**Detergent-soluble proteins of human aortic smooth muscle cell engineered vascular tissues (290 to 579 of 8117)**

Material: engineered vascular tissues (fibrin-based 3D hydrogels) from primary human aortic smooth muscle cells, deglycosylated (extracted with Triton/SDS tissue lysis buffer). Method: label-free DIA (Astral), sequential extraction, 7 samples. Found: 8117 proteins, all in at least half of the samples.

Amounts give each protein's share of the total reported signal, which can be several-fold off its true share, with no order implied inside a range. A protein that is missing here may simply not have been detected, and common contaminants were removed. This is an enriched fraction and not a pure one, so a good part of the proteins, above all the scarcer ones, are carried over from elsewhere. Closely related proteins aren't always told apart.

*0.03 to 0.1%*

| Gene name | Usual location |
| --- | --- |
| ACAA2 | mitochondrion |
| ACADVL | mitochondrion |
| ACAT1 | mitochondrion |
| ACO1 | cytoplasm and cytosol |
| ACO2 | mitochondrion |
| ACOT7 | cytoplasm and cytosol |
| ACTR1B | cytoplasm and cytoskeleton |
| ACTR2 | cytoplasm and cytoskeleton |
| ADH5 | cytoplasm |
| ADIRF | nucleus |
| AHCY | cytoplasm and melanosome |
| AK1 | cytoplasm |
| AK2 | mitochondrion |
| AK3 | mitochondrion |
| ANP32B | nucleus and cytoplasm |
| ANXA7 |  |
| AP2A1 | cell membrane and membrane |
| AP2B1 | cell membrane and membrane |
| APRT | cytoplasm |
| ARCN1 | cytoplasm and Golgi |
| ARF4 | Golgi and membrane |
| ARHGAP1 | cytoplasm |
| ARL6IP5 | endoplasmic reticulum and cell membrane |
| ARPC1B | cytoplasm and cytoskeleton |
| ARPC2 | cytoplasm and cytoskeleton |
| ARPC5 | cytoplasm and cytoskeleton |
| ARSA | endoplasmic reticulum and lysosome |
| ARSB | lysosome and cell surface |
| ASAH1 | lysosome and secreted |
| ASPH | endoplasmic reticulum and sarcoplasmic reticulum membrane |
| ATIC | cytoplasm and cytosol |
| ATP2A2 | endoplasmic reticulum and sarcoplasmic reticulum membrane |
| ATP5F1C | mitochondrion |
| ATP5MG | mitochondrion |
| ATP5PB | mitochondrion |
| ATP5PD | mitochondrion |
| ATP5PO | mitochondrion |
| ATP6V0D1 | membrane and lysosome |
| ATP6V1A | cytoplasm and cytosol |
| ATP6V1B2 | apical cell membrane and melanosome |
| B2M | secreted and cell surface |
| BCAP31 | endoplasmic reticulum |
| BGN | secreted and extracellular space |
| BLVRB | cytoplasm |
| BSG | melanosome and cell membrane |
| C1QBP | mitochondrion and nucleus |
| CALM1/CALM2/CALM3 | cytoplasm and cytoskeleton |
| CAMK2D | cell membrane and sarcolemma |
| CAP1 | cell membrane |
| CAPN1 | cytoplasm and cell membrane |
| CAPN2 | cytoplasm and cell membrane |
| CAPZA1 | cytoplasm and cytoskeleton |
| CAST |  |
| CAV1 | Golgi and cell membrane |
| CCT2 | cytoplasm |
| CCT5 | cytoplasm and cytoskeleton |
| CCT6A | cytoplasm |
| CCT7 | cytoplasm |
| CCT8 | cytoplasm and cytoskeleton |
| CDC37 | cytoplasm |
| CDC42 | cell membrane and cytoplasm |
| CLIC4 | cytoplasm and cytoskeleton |
| CLTA | cytoplasmic vesicle membrane and membrane |
| COL1A2 | secreted and extracellular space |
| COL3A1 | secreted and extracellular space |
| COL6A1 | secreted and extracellular space |
| COL6A2 | secreted and extracellular space |
| COPA | cytoplasm and Golgi |
| COPB1 | cytoplasm and Golgi |
| COPB2 | cytoplasm and cytosol |
| COPG1 | cytoplasm and Golgi |
| CORO1C | cell membrane and cell projection |
| COX5B | mitochondrion |
| COX6C | mitochondrion |
| CS | mitochondrion |
| CTTN | cytoplasm and cytoskeleton |
| CUTA |  |
| DDT | cytoplasm |
| DDX1 | nucleus and cytoplasm |
| DDX17 | nucleus and nucleolus |
| DDX39B | nucleus and cytoplasm |
| DDX3X | cell membrane and nucleus |
| DNASE2 | lysosome |
| DYNC1H1 | cytoplasm and cytoskeleton |
| DYNLL1 | cytoplasm and cytoskeleton |
| DYNLRB1 | cytoplasm and cytoskeleton |
| ECHS1 | mitochondrion |
| EHD2 | cell membrane and membrane |
| EIF4A1 | cytoplasm and perinuclear region |
| EPDR1 | lysosome and secreted |
| ERGIC1 | endoplasmic reticulum and Golgi |
| ERO1A | endoplasmic reticulum and Golgi |
| ERP44 | endoplasmic reticulum |
| ESD | cytoplasm and cytoplasmic vesicle |
| ETFA | mitochondrion |
| FABP3 | cytoplasm |
| FASN | cytoplasm and melanosome |
| FBLN2 | secreted and extracellular space |
| FH | mitochondrion and cytoplasm |
| FHL2 | cytoplasm and nucleus |
| FKBP11 | membrane |
| FKBP2 | endoplasmic reticulum |
| FKBP3 | nucleus |
| FUBP1 | nucleus |
| GAA | lysosome |
| GALNT2 | Golgi and secreted |
| GBE1 |  |
| GDF15 | secreted |
| GLB1 | lysosome and cytoplasm |
| GLG1 | Golgi and cytoplasm |
| GLO1 |  |
| GLRX | cytoplasm |
| GOT2 | mitochondrion and cell membrane |
| GPI | cytoplasm and secreted |
| GPX1 | cytoplasm and mitochondrion |
| GRN | secreted and lysosome |
| GSN | cytoplasm and cytoskeleton |
| GSTK1 | peroxisome |
| H1-4 | nucleus and chromosome |
| HADHB | mitochondrion and endoplasmic reticulum |
| HDLBP | cytoplasm and nucleus |
| HEXA | lysosome |
| HNRNPH1 | nucleus and nucleoplasm |
| HNRNPH2 | nucleus and nucleoplasm |
| HNRNPL | nucleus and nucleoplasm |
| HP1BP3 | nucleus and chromosome |
| HSD17B4 | peroxisome |
| HSPA4 | cytoplasm |
| HYOU1 | endoplasmic reticulum |
| IGFBP7 | secreted |
| IKBIP | endoplasmic reticulum |
| ILK | cell junction and focal adhesion |
| ITGA5 | cell membrane and cell junction |
| ITGAV | cell membrane and cell junction |
| KIF5B | cytoplasm and cytoskeleton |
| KPNB1 | cytoplasm and nucleus |
| LMAN1 | endoplasmic reticulum and Golgi |
| LMAN2 | endoplasmic reticulum and Golgi |
| LMNB2 | nucleus |
| LTA4H | cytoplasm |
| LXN | cytoplasm |
| MAP4 | cytoplasm and cytoskeleton |
| MARCKS | cell membrane and cytoplasm |
| MDH1 | cytoplasm and cytosol |
| MRC2 | membrane |
| MYH9 | cytoplasm and cytoskeleton |
| MYL6 |  |
| MYOF | cell membrane and nucleus |
| NACA | cytoplasm and nucleus |
| NAP1L1 | nucleus and melanosome |
| NDUFA13 | mitochondrion and nucleus |
| NDUFA4 | mitochondrion |
| NEDD8 | nucleus |
| NIBAN2 | cytoplasm and cytosol |
| NONO | nucleus and nucleolus |
| NPC1 | late endosome membrane and lysosome |
| NPEPPS | cytoplasm and cytosol |
| NUCB1 | Golgi and cytoplasm |
| NUCB2 | Golgi and membrane |
| NUTF2 | cytoplasm and cytosol |
| OLA1 | cytoplasm and nucleus |
| P3H1 | endoplasmic reticulum and secreted |
| P4HA1 | endoplasmic reticulum |
| P62803 | nucleus and chromosome |
| PA2G4 | cytoplasm and nucleus |
| PABPC4 | cytoplasm |
| PAFAH1B2P68402 | cytoplasm |
| PDCD6IP | cytoplasm and cytosol |
| PDHA1 | mitochondrion |
| PDLIM5 | postsynaptic density and presynapse |
| PDLIM7 | cytoplasm and cytoskeleton |
| PEA15 | cytoplasm |
| PEBP1 | cytoplasm |
| PEPD |  |
| PFKP | cytoplasm |
| PGLS | cytoplasm |
| PGRMC1 | microsome membrane and smooth endoplasmic reticulum membrane |
| PGRMC2 | membrane and nucleus |
| PHGDH |  |
| PLIN3 | lipid droplet and endosome membrane |
| PLOD1 | rough endoplasmic reticulum membrane |
| PLOD3 | rough endoplasmic reticulum and endoplasmic reticulum |
| POSTN | Golgi and secreted |
| PPP1CC | cytoplasm and nucleus |
| PPP2R1A | cytoplasm and nucleus |
| PRAF2 | endosome membrane |
| PRCP | lysosome |
| PRDX2 | cytoplasm |
| PSMA1 | cytoplasm and nucleus |
| PSMA2 | cytoplasm and nucleus |
| PSMA4 | cytoplasm and nucleus |
| PSMA5 | cytoplasm and nucleus |
| PSMA6 | cytoplasm and nucleus |
| PSMA7 | cytoplasm and nucleus |
| PSMC1 | cytoplasm and nucleus |
| PSMC5 | cytoplasm and nucleus |
| PSMC6 | cytoplasm and nucleus |
| PSME1 |  |
| PTBP1 | nucleus |
| PTGES3 | cytoplasm |
| PTMS |  |
| RAB10 | cytoplasmic vesicle membrane and Golgi |
| RAB11B | recycling endosome membrane and cytoplasmic vesicle |
| RAB14 | recycling endosome and early endosome membrane |
| RAB5A | cell membrane and early endosome membrane |
| RAB6A | Golgi and cytoplasmic vesicle |
| RAC1 | cell membrane and melanosome |
| RAD23B | nucleus and cytoplasm |
| RALA | cell membrane and cleavage furrow |
| RARS1 | cytoplasm and cytosol |
| RCN3 | endoplasmic reticulum |
| RPL11 | nucleus and nucleolus |
| RPL13A | cytoplasm |
| RPL17 | cytoplasm |
| RPL18A | cytoplasm |
| RPL23A | cytoplasm and nucleus |
| RPL26 | cytoplasm |
| RPL27 | cytoplasm and cytosol |
| RPL3 | nucleus and nucleolus |
| RPL30 | cytoplasm |
| RPL32 | cytoplasm |
| RPL34 | cytoplasm and cytosol |
| RPL35 | cytoplasm |
| RPL36AL | cytoplasm |
| RPL5 | cytoplasm and nucleus |
| RPL8 | cytoplasm |
| RPL9 | cytoplasm |
| RPN2 | endoplasmic reticulum |
| RPS11 | cytoplasm and nucleus |
| RPS15A | cytoplasm and nucleus |
| RPS17 | cytoplasm and nucleus |
| RPS23 | cytoplasm and cytosol |
| RPS27 | cytoplasm and nucleus |
| RPS28 | cytoplasm and cytosol |
| RPS5 | cytoplasm and nucleus |
| RTCB | nucleus and cytoplasm |
| S100A10 |  |
| SAR1A | endoplasmic reticulum and Golgi |
| SARS1 | cytoplasm and nucleus |
| SCP2 | peroxisome and cytoplasm |
| SEC31A | cytoplasm and cytoplasmic vesicle |
| SEPTIN11 | cytoplasm and cytoskeleton |
| SEPTIN2 | cytoplasm and cytoskeleton |
| SEPTIN7 | cytoplasm and chromosome |
| SEPTIN9 | cytoplasm and cytoskeleton |
| SERPINB6 | cytoplasm |
| SERPINE1 | secreted |
| SET | cytoplasm and cytosol |
| SFPQ | nucleus and cytoplasm |
| SH3BGRL | cytoplasm and cytosol |
| SHMT2 | mitochondrion and cytoplasm |
| SLC25A24 | mitochondrion |
| SNRPD2 | cytoplasm and cytosol |
| SNX3 | early endosome and cytoplasmic vesicle |
| SRI | cytoplasm and sarcoplasmic reticulum membrane |
| SRM |  |
| SRP9 | cytoplasm |
| SRSF1 | cytoplasm and nucleus |
| SRSF11 | nucleus |
| SRSF3 | nucleus and cytoplasm |
| SSBP1 | mitochondrion |
| ST13 | cytoplasm |
| STIP1 | cytoplasm and nucleus |
| SUMO2 | nucleus and pml body |
| SURF4 | endoplasmic reticulum and Golgi |
| TARS1 | cytoplasm |
| TBCA | cytoplasm and cytoskeleton |
| TCP1 | cytoplasm and cytosol |
| THBS1 | secreted and cell surface |
| TIMP1 | secreted |
| TMED9 | endoplasmic reticulum and Golgi |
| TPT1 | cytoplasm |
| TSPAN3 | membrane |
| TUBB2A | cytoplasm and cytoskeleton |
| TXNRD1 | cytoplasm and nucleus |
| UBE2L3 | nucleus and cytoplasm |
| UBE2V1 | nucleus |
| UCHL5 | cytoplasm and nucleus |
| UGGT1 | endoplasmic reticulum |
| UGP2 | cytoplasm |
| VDAC3 | mitochondrion and membrane |
| VPS26A | cytoplasm and endosome membrane |
| VPS35 | cytoplasm and membrane |
| WARS1 | cytoplasm |
| XRCC5 | nucleus and nucleolus |
| XRCC6 | nucleus and chromosome |
| YKT6 | cytoplasm and cytosol |
| YWHAG | cytoplasm and cytosol |
| ZBTB8OS |  |
| ZYX | cytoplasm and cytoskeleton |